Candida albicans RPC10 – DNA-directed RNA polymerase core subunit [A0A1D8PFX2]

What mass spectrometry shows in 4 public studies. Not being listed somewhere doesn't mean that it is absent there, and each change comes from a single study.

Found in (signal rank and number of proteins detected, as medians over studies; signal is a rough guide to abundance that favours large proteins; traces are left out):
  cultured cells; rank 1400 of 3600 (3 studies, 520 to 1700)
  bone marrow-derived macrophages (Mus musculus with Candida albicans); rank 4700 of 9300 (1 study)

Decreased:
  Candida albicans SC5314 cells; YNB-NAG vs YNB minimal medium: 2.7x (n=4)
  Candida albicans cells; 60 min copper stress vs before copper, wild type: 1.7x (n=2)